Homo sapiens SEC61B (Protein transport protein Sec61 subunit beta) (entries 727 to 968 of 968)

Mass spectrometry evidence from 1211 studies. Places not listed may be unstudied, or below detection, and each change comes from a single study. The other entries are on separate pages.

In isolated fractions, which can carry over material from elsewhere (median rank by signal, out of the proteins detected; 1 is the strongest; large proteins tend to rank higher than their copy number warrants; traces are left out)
- ARPE-19 cells, early endosomes  no. 320 of 2600 (1 study)
- myeloma plasma cells, cell surface  no. 290 of 2000 (1 study)
- Huh7 cells, polysomes  no. 220 of 1100 (1 study)
- MDA-MB-231 cells, nucleus  no. 440 of 4600 (1 study)
- liver, microsomes  no. 420 of 3800 (1 study)
- HAP1 cells, mitochondria  no. 350 of 2700 (1 study)
- SK-N-AS cells, plasma membrane  no. 450 of 4400 (1 study)
- NB-EBC1 cells, plasma membrane  no. 500 of 5000 (1 study)
- engineered vascular tissue, soluble extract  no. 670 of 8100 (1 study)
- HUVEC, extracellular matrix deposit  no. 320 of 1700 (1 study)
- U2OS cells, nucleus  no. 430 of 3100 (1 study)
- umbilical vein endothelial cells, mitochondria (Homo sapiens with Acinetobacter baumannii)  no. 410 of 2600 (1 study)
- iPSC-derived cardiac fibroblast matrix, decellularized extracellular matrix  no. 620 of 5700 (1 study)
- pancreatic stellate cells, cell surface  no. 350 of 1800 (1 study)
- DOK cells, migrasomes  no. 400 of 2300 (1 study)
- K562 cells, mitochondria soluble fraction  no. 400 of 2200 (1 study)
- RPMI 8226 cells, cell surface  no. 510 of 3400 (1 study)
- HEK293F cells, sucrose cushion pellet  no. 400 of 2000 (1 study)
- kidney organoids, cellular fraction  no. 590 of 4100 (1 study)
- HEK293 cells, exported nanoparticle-condensate complexes  no. 470 of 2500 (1 study)
- NCI-H358 tumoroids, extracellular matrix extract  no. 480 of 2500 (1 study)
- BEAS-2B cells, cytoplasm  no. 600 of 3800 (1 study)
- A549 cells, early endosomes (Homo sapiens with Influenza A virus)  no. 840 of 7400 (1 study)
- apoptotic bodies, extracellular vesicles  no. 460 of 2200 (1 study)
- 16HBE14o- cells, microvesicles (Homo sapiens with Mycobacteroides abscessus)  no. 670 of 4500 (1 study)
- NCI-H358 cells in decellularized lung scaffold, extracellular matrix extract (Homo sapiens with Rattus norvegicus)  no. 540 of 3000 (1 study)
- HEK293 cells, nucleoplasm  no. 630 of 3400 (1 study)
- HEK293F cells, cytoplasm  no. 820 of 5700 (1 study)
- virions (Zaire ebolavirus with Homo sapiens)  no. 640 of 3300 (1 study)
- U2OS cells, chromatin  no. 740 of 4400 (2 studies, 570 to 910)
- vascular smooth muscle cells, extracellular vesicles  no. 700 of 3900 (1 study)
- liver, low-speed pellet  no. 680 of 3600 (1 study)
- AMO-1 cells, cell surface  no. 660 of 3300 (1 study)
- PNT2 cells, membranes  no. 640 of 3000 (1 study)
- lung adenocarcinoma cell lines, membranes  no. 550 of 2200 (1 study)
- Caco-2 cells, membranes  no. 610 of 2600 (1 study)
- HEK293 cells, Sarkosyl-soluble fraction  no. 690 of 3300 (1 study)
- HCT116 cells, membranes  no. 580 of 2400 (1 study)
- BLaER1 cells, chromatin  no. 840 of 4800 (1 study)
- HCT116 cells, nucleus  no. 640 of 2700 (1 study)
- metastatic melanoma tissue, extracellular vesicles  no. 960 of 6000 (1 study)
- naive pluripotent stem cells, chromatin  no. 940 of 5600 (1 study)
- foreskin fibroblasts, nucleus  no. 870 of 4500 (1 study)
- lung, soluble fraction  no. 620 of 2300 (1 study)
- HCT116 cells, mitochondria  no. 680 of 2700 (1 study)
- kidney organoids, extracellular matrix  no. 800 of 3500 (1 study)
- NCCIT cells, membranes  no. 790 of 3400 (1 study)
- MRC-5 cells, membranes  no. 730 of 2800 (1 study)
- SU-DHL-5 cells, chromatin  no. 800 of 3400 (1 study)
- T128 cells, cell surface  no. 740 of 2800 (1 study)
- A549 cells, late endosomes (Homo sapiens with Influenza A virus)  no. 1200 of 7200 (1 study)
- MDA-MB-231 cells, cytosol  no. 940 of 4200 (1 study)
- HEK293F cells, nucleus  no. 1100 of 5100 (1 study)
- BEAS-2B cells, nucleus  no. 920 of 3600 (1 study)
- engineered vascular tissue, ECM-enriched extract (guanidine)  no. 1400 of 7800 (1 study)
- iPSC-derived motor neurons, synaptosomes  no. 940 of 3300 (1 study)
- cerebral cortex, microvessels  no. 1600 of 6100 (1 study)
- Huh7 cells, cytoplasm  no. 1600 of 5700 (1 study)

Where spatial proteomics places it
- endoplasmic reticulum  Flp-In 293 cells, MRC-5 cells, fibroblasts, HFFF2 cells, U2OS cells, liver, HEK293 cells, SGBS adipocytes, THP-1 cells, iNeurons, A549 cells

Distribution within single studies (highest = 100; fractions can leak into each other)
- thyroid cancer cells 100, upper aerodigestive tract cancer cell lines 84, biliary tract cancer cell lines 80, autonomic ganglia cancer cell lines 78, down to haematopoietic and lymphoid cancer cell lines 41
- HBMEC/ciB cells crude membranes 100, hCMEC/D3 cells crude membranes 88, HBMEC/ciB cells plasma membrane 53, hCMEC/D3 cells plasma membrane 50
- BT-549 cells 100, HCC1187 cells 61, HCC70 cells 59, HCC1569 cells 56, down to LCC2 cells 29
- hepatocytes 100, hepatic stellate cells 46, liver sinusoidal endothelial cells 34, Kupffer cells 20
- foreskin fibroblasts 100, embryonic stem cells 70, embryoid bodies 55
- Kasumi-1 cells 100, Mono-Mac-6 cells 96, THP-1 cells 70, HL-60 cells 63, down to RS4;11 cells 21
- RPMI-7951 cells 100, SK-MEL-3 cells 60, SH-4 cells 59, G-361 cells 49, down to A375 cells 38
- skull 100, vertebra 76, pelvis 50
- PLC/PRF/5 cells 100, Huh7 cells 91, HuH-6 cells 77, SNU-182 cells 73, down to HLE cells 30
- A431 cells 100, LPS141 cells 92, SK-MEL-147 cells 88, BLM cells 83, down to Jurkat cells 49
- PLC/PRF/5 cells 100, Huh7 cells 91, Huh-6 cells 78, SNU-182 cells 73, down to PH5CM-LTb1 cells 20
- fractions of MDA-MB-231 cells: motile vesicles 100, blebbisomes 48, large extracellular vesicles 42, small extracellular vesicles 1

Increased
- 22Rv1 prostate cancer cells vs benign RWPE-1 cells, both in MEM, in human 22Rv1 prostate cancer cells vs human RWPE-1 benign prostate epithelial cells: 1.7-fold (n=3)
- tunicamycin vs untreated, in parental cells, in human A375 melanoma cells: 2.2-fold (n=3, technical repeats)
- gemcitabine (20 nM, 24 h) vs untreated, in human A375 melanoma cells: 1.5-fold (n=3)
- PR8 wild-type influenza A virus infection vs mock, in human A549 cells: 2.1-fold (n=6)
- PR8 virus with NS1 F103/M106 infection vs mock, in human A549 cells: 2.1-fold (n=6)
- doxycycline-induced EWSR1-FLI1 knockdown vs untreated, in human A673 Ewing sarcoma cells with doxycycline-inducible EWSR1-FLI1 shRNA: 1.6-fold (n=3)
- ulcerative colitis affected area vs control, in ascending colon biopsies from pediatric patients: 1.8-fold (n=30)
- osteogenic induction for 14 days vs growth medium (day 0), mock control cells, in human ASC/TERT1 adipose-derived mesenchymal stem cells carrying an empty vector: 1.9-fold (n=3)
- HIV-1 and SARS-CoV-2 co-infection vs mock, in primary human brain astrocytes cultured from healthy cortical tissue: 1.5-fold (n=3)
- EBV infection (14 days) vs uninfected, in primary B cells isolated from human peripheral blood and cultured: 2-fold (n=3)
- EBV infection (28 days) vs uninfected, in primary B cells isolated from human peripheral blood and cultured: 1.8-fold (n=3)
- MitoQ vs untreated, in human BE(2)-C MYCN-amplified neuroblastoma cells: 1.8-fold (n=3)
- CHIR99021 vs untreated, in concentrated conditioned medium of human bone marrow-derived multipotent stromal cells cultured in serum-free medium: 2.2-fold (n=4)
- triple-negative breast tumor vs matched adjacent non-tumor tissue, in surgically resected breast tissue from patients with triple-negative breast cancer: 1.9-fold (n=9)
- RS-35d (20 µM, 24 h) vs DMSO vehicle, in human BxPC-3 pancreatic ductal adenocarcinoma cells: 2-fold (n=3)
- development group (neonates and infants) vs children and adults, in brain microvessels isolated from post-mortem human cortex: 1.7-fold (n=10)
- rosiglitazone vs solvent control, in adipocytes differentiated in culture from stromal vascular fraction cells of human subcutaneous adipose tissue: 2-fold (n=7)
- toxic epidermal necrolysis vs healthy skin, in pan-cytokeratin-positive keratinocytes laser-microdissected from FFPE skin biopsies of people: 1.5-fold (n=5)
- Barrett's esophagus vs normal esophagus, in esophageal biopsies from humans: 3.2-fold (n=5)
- YRDC knockdown vs control knockdown, both in high threonine medium, in human GSC456 glioblastoma stem cells: 1.6-fold (n=4)
- cysteine-free medium vs complete medium (24 h), in human HEK293T cells: 1.6-fold (n=4)
- MG132 vs DMSO in cysteine-free medium, in human HEK293T cells: 1.9-fold (n=4)
- MLN4924 vs DMSO in cysteine-free medium, in human HEK293T cells: 1.8-fold (n=4)
- simvastatin (25 µM, 48 h) vs vehicle control, in human HepG2 cells: 3.6-fold (n=3, technical repeats)
- HK83 Δhcp vs wild-type HK83, both with A. actinomycetemcomitans JP2, in immortalized human gingival keratinocyte HGEK-16 cells: 2.1-fold (n=6)
- 50 µM mitragynine (24 h) vs DMSO vehicle, in human HT-29 colorectal adenocarcinoma cells: 1.8-fold (n=5)
- Zika virus infection vs mock, in empty-vector control cells, in human Huh7.5 hepatoma cells transduced with lentivirus: 2.8-fold (n=4)
- dengue virus 2 infection vs mock, in empty-vector control cells, in human Huh7.5 hepatoma cells transduced with lentivirus: 2.3-fold (n=5)
- day 7 vs day 0 of differentiation, in human imBMEP-A immortalized bone marrow erythroid progenitor cells: 1.9-fold (n=8)
- replicative senescent vs proliferative, in NP-40-insoluble fraction of human IMR90 lung fibroblasts: 1.8-fold (n=4)
- ATG12 knockout vs wild type, in day-12 induced neurons derived from human H9 embryonic stem cells: 2.5-fold (n=3)
- Crohn's disease vs healthy control, in intestinal biopsies (ileum or colon) from newly diagnosed, treatment-naive patients and healthy controls: 1.8-fold (n=67)
- day 17 of differentiation vs day 0, in human induced pluripotent stem cells differentiated into keratinocytes in culture: 2-fold (n=5)
- day 7 of neuronal differentiation vs undifferentiated iPSCs, in human KOLF2.1J iPSCs differentiated into neurons in culture: 2.3-fold (n=5)
- day 10 of neuronal differentiation vs undifferentiated iPSCs, in human KOLF2.1J iPSCs differentiated into neurons in culture: 1.9-fold (n=5)
- day 14 of neuronal differentiation vs undifferentiated iPSCs, in human KOLF2.1J iPSCs differentiated into neurons in culture: 2-fold (n=5)
- day 21 of neuronal differentiation vs undifferentiated iPSCs, in human KOLF2.1J iPSCs differentiated into neurons in culture: 1.5-fold (n=5)
- day 4 of differentiation vs day 0 iPSCs, in human Ff-I01 iPSCs differentiated into hepatocyte-like cells in 2D culture: 3.6-fold (n=2)
- day 7 of differentiation vs day 0 iPSCs, in human Ff-I01 iPSCs differentiated into hepatocyte-like cells in 2D culture: 3.5-fold (n=3)
- day 9 of differentiation vs day 0 iPSCs, in human Ff-I01 iPSCs differentiated into hepatocyte-like cells in 2D culture: 3.9-fold (n=3)
- day 11 of differentiation vs day 0 iPSCs, in human Ff-I01 iPSCs differentiated into hepatocyte-like cells in 2D culture: 4.9-fold (n=3); this study has 3 more such comparisons
- aortic valve stenosis vs mitral valve regurgitation, in left ventricular myocardial tissue of human adults: 2-fold (n=17)
- MALAT1 knockdown vs negative control, in human LM3 hepatocellular carcinoma cells: 1.8-fold (n=3)
- compound T (48 h) vs DMSO, in human LNCaP cells: 2.6-fold (n=3)
- lung tumor vs normal tumor-adjacent tissue, in lung tissue of non-small cell lung cancer patients: 1.7-fold (n=25)
- TGF-β1 vs untreated, in human LX-2 hepatic stellate cell line lysates: 1.9-fold (n=6)
- TGF-β1 (10 days) vs untreated, in human MCF10A cells: 1.6-fold (n=2)
- FGF2 (24 h) vs control, in human MCF-7 breast cancer cells: quantified only in FGF2 24 h (n=3)
- FGF4 (24 h) vs control, in human MCF-7 breast cancer cells: quantified only in FGF4 24 h (n=3)
- STARD7 shRNA knockdown vs control shRNA, in human MCF7 breast cancer cells: 1.5-fold (n=3)
- long-term estrogen-deprived (LTED) vs parental, both serum-starved and unstimulated, in human MCF7 breast cancer cells: 2-fold (n=3)
- tamoxifen-resistant (TAMR) vs parental, both serum-starved and unstimulated, in human MCF7 breast cancer cells: 2-fold (n=3)
- WEHI-092 (6 h) vs DMSO, in human MDA-MB-231 breast cancer cells: 1.5-fold (n=5)
- formalin-fixed paraffin-embedded vs fresh frozen preservation, in WHO grade I meningioma tumour tissue from patients: 5.7-fold (n=8)
- doxycycline-induced CDS2 knockout vs DMSO vehicle, in human OMM2.5 uveal melanoma cells expressing Cas9 with a doxycycline-inducible CDS2 sgRNA: 1.4-fold (n=3)
- JWJ-01-306 (5 days) vs DMSO, in human pancreatic ductal adenocarcinoma cells: 1.8-fold (n=3)
- day 59 duct-like organoids vs day 13 pancreatic progenitors, in pancreatic cells differentiated in vitro from human embryonic stem cell line HUES8: 1.4-fold (n=3)
- compound T (48 h) vs DMSO, in human PC3 cells: 3.8-fold (n=3)
- cisplatin-induced drug-resistant cells vs parental, in single human PC3 prostate cancer cells: 2.1-fold (n=72)
- β-boswellic acid (50 µM, 48 h) vs untreated, in human PC-3 prostate cancer cells: 1.5-fold (n=3)
- doxycycline-induced EWSR1-FLI1 knockdown vs untreated, in human RD-ES Ewing sarcoma cells with doxycycline-inducible EWSR1-FLI1 shRNA: 1.5-fold (n=3)
- 10 µM TBBPA vs DMSO (8 days), in in vitro differentiated human SGBS adipocytes: 3.6-fold (n=4)
- 10 µM TCBPA vs DMSO (8 days), in in vitro differentiated human SGBS adipocytes: 1.7-fold (n=4)
- retinoic acid in 10% FBS for 6 days vs undifferentiated, in human SH-SY5Y neuroblastoma cells: 2.3-fold (n=3)
- retinoic acid then retinoic acid plus TPA in 10% FBS for 6 days vs undifferentiated, in human SH-SY5Y neuroblastoma cells: 2.5-fold (n=3)
- retinoic acid in 3% FBS for 6 days vs undifferentiated, in human SH-SY5Y neuroblastoma cells: 1.7-fold (n=3)
- differentiation for 10 days vs undifferentiated, wild type, in human SH-SY5Y neuroblastoma cells: 1.5-fold (n=3)
- hypoxia vs normoxia, both at pH 6.4, in human SW1222 colorectal cancer cells: 1.8-fold (n=3)
- acidic pH 6.4 vs pH 7.4, both in hypoxia, in human SW1222 colorectal cancer cells: 1.6-fold (n=3)
- Semliki Forest virus infection vs mock, in human THP-1 cells: 1.9-fold (n=4)
- 2-bromopalmitate vs DMSO vehicle, in PMA-differentiated human THP-1 macrophages stimulated with LPS and IFNγ for 3 h: 1.9-fold (n=3)
- PMA-differentiated M0 macrophages vs undifferentiated THP-1 monocytes, in PMA-differentiated human THP-1 macrophages vs human THP-1 cells: 1.6-fold (n=3)
- DON vs untreated, in human U1 promonocytic cells latently infected with HIV-1: 1.8-fold (n=3)
- DON plus prostratin vs untreated, in human U1 promonocytic cells latently infected with HIV-1: 1.9-fold (n=3)
- DON vs untreated, in human U937 promonocytic cells: 1.7-fold (n=3)
- DON plus prostratin vs untreated, in human U937 promonocytic cells: 1.6-fold (n=3)

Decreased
- SARS-CoV-2 infection (24 h) vs mock, in human Calu-3 cells: 1.4-fold (n=3)
- hESC-macrophage engraftment vs no macrophages, day 3, in engineered cardiac microtissues from human embryonic stem cell-derived cardiomyocytes and fibroblasts: 2-fold (n=7)
- 14 days of differentiation (PBS) vs undifferentiated, in human neural stem cells differentiated in culture for 14 days vs human neural stem cells in culture: 2.3-fold (n=3)
- 30 days of differentiation vs undifferentiated stem cells, in human neocortex-derived neuroepithelial stem cell cultures: 2-fold (n=3)
- 60 days of differentiation vs undifferentiated stem cells, in human neocortex-derived neuroepithelial stem cell cultures: 4.1-fold (n=3)
- 90 days of differentiation vs undifferentiated stem cells, in human neocortex-derived neuroepithelial stem cell cultures: 2.1-fold (n=3)
- 120 days of differentiation vs undifferentiated stem cells, in human neocortex-derived neuroepithelial stem cell cultures: 1.9-fold (n=2)
- neoplastic parenchyma vs histologically healthy acinar parenchyma, in microdissected parenchymal regions of pancreas from pancreatic ductal adenocarcinoma patients: 2.9-fold (n=9)
- TGFB1 (10 ng/mL, 48 h) vs untreated, in human HCCLM3 hepatocellular carcinoma cells: 2.8-fold (n=3)
- heat shock vs control, in crude chromatin fraction of human HEK293 cells: 1.7-fold (n=3)
- MG132 vs untreated, in wild type, in mitochondria isolated from human HEK293 cells: 1.5-fold (n=3)
- HNF4A DNA-binding domain deletion vs wild type, at day 9, in hepatic progenitor cells (day 9 of differentiation) derived from human embryonic stem cells: 1.6-fold (n=4)
- HCMV infection (72 h) vs mock, in wild-type cells, in human HFF-1 foreskin fibroblasts: 1.5-fold (n=4)
- day 40 neurons vs undifferentiated iPSCs, in human iPSC-derived NGN2-induced glial-free excitatory neurons (igNeurons) differentiated from iPSCs: 3.9-fold (n=3)
- differentiation day 2 (48 h) vs proliferating myoblasts (day -1), in immortalized human KM155C25 skeletal muscle satellite cells: 1.4-fold (n=3)
- differentiation day 3 (72 h) vs proliferating myoblasts (day -1), in immortalized human KM155C25 skeletal muscle satellite cells: 1.4-fold (n=3)
- differentiation day 4 (96 h) vs proliferating myoblasts (day -1), in immortalized human KM155C25 skeletal muscle satellite cells: 1.4-fold (n=3)
- severe alcohol-related hepatitis vs healthy liver, in RIPA-soluble protein fraction of human liver tissue: 1.9-fold (n=11)
- apalutamide-resistant vs parental, in human LNCaP prostate cancer cells grown as 3D organoids in matrix: 1.9-fold (n=4)
- co-culture with neural progenitor cells vs spheroids alone, in human MCF-7 breast cancer cells FACS-sorted from 3D spheroids: 1.7-fold (n=4)
- M2c (M-CSF, then IL-10) vs M1 (GM-CSF, then LPS and IFN-γ), in primary human monocyte-derived macrophages differentiated in vitro from blood CD14+ monocytes: 2.4-fold (n=4)
- ALKAL2 with lorlatinib vs ALKAL2 alone, 24 h, in human NB1 neuroblastoma cells: 1.3-fold (n=2)
- day 21 neural stem cells vs day 0 iPSCs, in 3D neural stem cell spheroids derived from human SBAD2 iPSCs by neural induction vs human SBAD2 induced pluripotent stem cells: 1.7-fold (n=5)
- pancreatoblastoma vs normal, in formalin-fixed paraffin-embedded pancreas tissue from people: 3.1-fold (n=9)
- pancreatic ductal adenocarcinoma vs normal, in formalin-fixed paraffin-embedded pancreas tissue from people: 5.7-fold (n=9)
- periprosthetic joint infection vs non-infectious arthroplasty failure, in sonicate fluid from arthroplasty components removed at revision surgery from people: 1.6-fold (n=24)
- day 60 vs day 40, in intact dorsal forebrain-enriched telencephalic organoids grown from human H9 embryonic stem cells: 1.3-fold (n=3)
- M1 polarisation (IFN-γ and LPS) vs unpolarised M0, in serum-free conditioned medium from PMA-differentiated human THP-1 macrophages: quantified only in M0 (n=3)
- 100 mM ethanol for 48 h vs untreated, in human VL-17A cells (HepG2 derivative overexpressing alcohol dehydrogenase and CYP2E1): 1.8-fold (n=5)

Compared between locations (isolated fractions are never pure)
- cancer-associated fibroblasts vs cancer cell lines, in Homo sapiens: 2-fold higher (n=3)
- MAIT cells vs non-MAIT CD3+ T cells, in FACS-sorted T cell populations from peripheral blood of healthy adult volunteers: 2-fold higher (n=3)
- membrane/organelle fraction vs cytosol, resting cells, in Homo sapiens CD4+ T cells: 3-fold higher (n=3)
- isolated cerebral vessels vs bulk cortical tissue, in cortical brain tissue of healthy adult humans: 3.7-fold higher (n=4)
- FOXJ1-positive vs FOXJ1-negative epithelium, in laser-microdissected epithelial cells from human fallopian tube lesions and high-grade serous carcinoma: 1.6-fold lower (n=25)
- fibroblasts vs iPSCs, in Homo sapiens: 1.4-fold higher (n=3)
- foreskin fibroblasts vs H9 embryonic stem cells, in Homo sapiens: 1.4-fold higher (n=3)
- foreskin fibroblasts vs HS980 embryonic stem cells, in Homo sapiens: 1.4-fold higher (n=3)
- nuclear vs cytoplasmic fraction, mock-infected, in Homo sapiens foreskin fibroblasts: 2-fold lower (n=3)
- plasma membrane vs crude membrane in HBMEC/ciB cells, in Homo sapiens HBMEC/ciB cells: 2-fold lower (n=3)
- plasma membrane vs crude membrane in hCMEC/D3 cells, in Homo sapiens hCMEC/D3 cells: 1.9-fold lower (n=3)
- immortalized HCMEC/D3 cells vs primary HBMVEC, in Homo sapiens: 1.8-fold lower (n=3)
- hepatic stellate cells vs hepatocytes, in Homo sapiens: 2-fold lower (n=3)
- hiPS cells vs HEK293 cells, both carrying inducible KRAB-dCas9, in Homo sapiens: 1.9-fold higher (n=3)
- 30,000 g pellet vs 10,000 g pellet, in extracellular vesicles from conditioned medium of human Jurkat cells: 1.8-fold lower (n=3)
- 100,000 g pellet vs 10,000 g pellet, in extracellular vesicles from conditioned medium of human Jurkat cells: 2.4-fold lower (n=3)
- liver sinusoidal endothelial cells vs hepatocytes, in Homo sapiens: 2.9-fold lower (n=3)
- low-density vs normal-density neutrophils, both from G-CSF-treated donors, in Homo sapiens: 2.4-fold higher (n=6)
- MoVes vs small EVs, in extracellular vesicles from human MDA-MB-231 breast cancer cells: 88-fold higher (n=3)
- monocytes vs CD8+ T cells, in Homo sapiens: 2.1-fold higher (n=4)
- ductal organoids vs exocrine tissue, in Homo sapiens: 3.9-fold lower (n=2)
- islets vs exocrine tissue, non-pregnant, in Homo sapiens: 3.3-fold lower (n=6)
- PC3 vs 22RV1 cells, both vehicle controls in full medium, in Homo sapiens: 2.2-fold lower (n=2)
- SCC-25 cells vs HSC-6 cells, in Homo sapiens: 1.5-fold higher (n=3)
- skull vs pelvis, in Homo sapiens: 2-fold higher (n=15)
- fibroblast-like synoviocytes vs mesenchymal stromal cells, in Homo sapiens: 1.6-fold lower (n=5)

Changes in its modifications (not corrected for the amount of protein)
- S13 phosphorylation (P60468): monkeypox virus infection (24 h) vs mock, in human foreskin fibroblast HFF-1 cells: 1.6-fold higher (n=5)
- S13 phosphorylation (P60468): kinase-dead DYRK1A(K188R)-SFB vs wild-type DYRK1A-SFB overexpression, in human RPE-1 retinal pigment epithelial cells: 1.3-fold lower (n=4)
- S14 phosphorylation (P60468): CT45 siRNA vs control siRNA, carboplatin, in human 59M ovarian cancer cells: 2.5-fold higher (n=4)
- S14 phosphorylation (P60468): FGF4 (1 h) vs untreated, in human MCF-7 breast cancer cells: 2.8-fold higher (n=3)
- S14 phosphorylation (P60468): DYRK1B-SFB overexpression (doxycycline, 36 h) vs DYRK1B control line, in human RPE1 epithelial cells: 1.4-fold higher (n=2)
- S17 phosphorylation (P60468): hypoxia and glucose deprivation vs normoxia and glucose-replete, in human 5637 bladder cancer cells: 1.8-fold lower (n=3)
- S17 phosphorylation (P60468): osimertinib-resistant AZR3 vs sensitive parental, both treated with 50 nM osimertinib for 1 h, in human H1975 lung adenocarcinoma cells: 2.4-fold lower (n=3)
- S17 phosphorylation (P60468): osimertinib-resistant AZR4 vs sensitive parental, both treated with 50 nM osimertinib for 1 h, in human H1975 lung adenocarcinoma cells: 2.1-fold lower (n=3)
- S17 phosphorylation (P60468): activation for 6 h vs unstimulated, in human Jurkat T cells: 1.7-fold higher (n=3)
- S17 phosphorylation (P60468): M2a (M-CSF, then IL-4 and IL-13) vs M1 (GM-CSF, then LPS and IFN-γ), in primary human monocyte-derived macrophages differentiated in vitro from blood CD14+ monocytes: 5.2-fold lower (n=4)
- S17 phosphorylation (P60468): USP7 inhibitor (2 h) vs untreated, in human retinal pigment epithelial cells: 1.5-fold lower (n=3)
- S17 phosphorylation (P60468): USP7 inhibitor (4 h) vs untreated, in human retinal pigment epithelial cells: 2-fold lower (n=2)
- S17 phosphorylation (P60468): 4 days vs 0 min of differentiation, in human pluripotent stem cells differentiating into cerebral organoids: 1.4-fold lower (n=4)
- S17 phosphorylation (P60468): longdaysin (10 µM, 48 h) vs DMSO, in human U2OS cells: 1.4-fold lower (n=3)
- S29 phosphorylation (P60468): vvDD-IL2 vaccinia virus infection vs mock, in human PANC-1 pancreatic carcinoma cells: 1.3-fold lower (n=4)
- S29 phosphorylation (P60468): DYRK1B-SFB overexpression (doxycycline, 36 h) vs DYRK1B control line, in human RPE1 epithelial cells: 1.8-fold higher (n=2)
- S38 phosphorylation (P60468): USP7 inhibitor (2 h) vs untreated, in human retinal pigment epithelial cells: 2.2-fold lower (n=3)
- S38 phosphorylation (P60468): USP7 inhibitor (4 h) vs untreated, in human retinal pigment epithelial cells: 2-fold lower (n=2)
- S38 phosphorylation (P60468): okadaic acid vs untreated, in human retinal pigment epithelial cells: 3-fold higher (n=3)
- S49 phosphorylation (P60468): 10% serum (10 min) vs untreated, in human cardiac myocytes (HCM) in culture: 2.5-fold higher (n=4)
- S49 phosphorylation (P60468): VEGFA (15 min) vs untreated, in human coronary artery endothelial cells in culture: quantified only in VEGFA 15 min (n=4)
- S49 phosphorylation (P60468): Prostetin (250 nM, 1 h) vs DMSO, both stimulated with bFGF, in human D425 medulloblastoma cells: 1.6-fold lower (n=3)
- S49 phosphorylation (P60468): 10% serum (10 min) vs untreated, in human DLD-1 cells: 2.8-fold higher (n=4)
- S49 phosphorylation (P60468): 10% serum (10 min) vs untreated, in human HaCaT cells: 2.1-fold higher (n=4)
- S49 phosphorylation (P60468): cisplatin for 24 h vs untreated, V5-CT45 cells, in human OVCAR5 ovarian cancer cells: quantified only in CT45 untreated (n=4)
- S49 phosphorylation (P60468): vvDD-IL2 vaccinia virus infection vs mock, in human PANC-1 pancreatic carcinoma cells: 2.3-fold higher (n=4)
- S49 phosphorylation (P60468): USP7 inhibitor (2 h) vs untreated, in human retinal pigment epithelial cells: 1.6-fold lower (n=3)
- S49 phosphorylation (P60468): USP7 inhibitor (4 h) vs untreated, in human retinal pigment epithelial cells: 1.7-fold lower (n=2)
- S49 phosphorylation (P60468): DYRK1B-SFB overexpression (doxycycline, 36 h) vs DYRK1B control line, in human RPE1 epithelial cells: 1.6-fold higher (n=2)
- S49 phosphorylation (P60468): SCF (8 min) vs untreated, in human skin-derived mast cells cultured from skin: 2.1-fold higher (n=3)
- S49 phosphorylation (P60468): SCF (30 min) vs untreated, in human skin-derived mast cells cultured from skin: 3.3-fold higher (n=3)
- S49 phosphorylation (P60468): SCF (8 min) vs untreated, in human skin-derived mast cells cultured from foreskin tissue: 2.1-fold higher (n=3)
- S49 phosphorylation (P60468): SCF (30 min) vs untreated, in human skin-derived mast cells cultured from foreskin tissue: 3.3-fold higher (n=3)
- S49 phosphorylation (P60468): LB-100 (4 µM, 12 h) vs untreated, in human SW-480 colorectal adenocarcinoma cells: 2.2-fold higher (n=4)
- T30 phosphorylation (P60468): MRTX1257 (24 h) vs DMSO, in human MIA PaCa-2 pancreatic cancer cells: 1.7-fold lower (n=4)
- T30 phosphorylation (P60468): USP7 inhibitor (2 h) vs untreated, in human retinal pigment epithelial cells: 1.8-fold lower (n=3)
- T5 phosphorylation (P60468): HBSS starvation (1 h) vs fed DMEM, in human A549 cells: 2.5-fold lower (n=6)
- T5 phosphorylation (P60468): 30 min anti-IgM stimulation vs unstimulated, both with DMSO solvent, in human BL-2 Burkitt lymphoma cells: 2.5-fold lower (n=2)
- T5 phosphorylation (P60468): 10% serum (10 min) vs untreated, in human cardiac myocytes (HCM) in culture: 13-fold lower (n=4)
- T5 phosphorylation (P60468): vvDD-IL2 vaccinia virus infection vs mock, in human PANC-1 pancreatic carcinoma cells: 1.4-fold lower (n=4)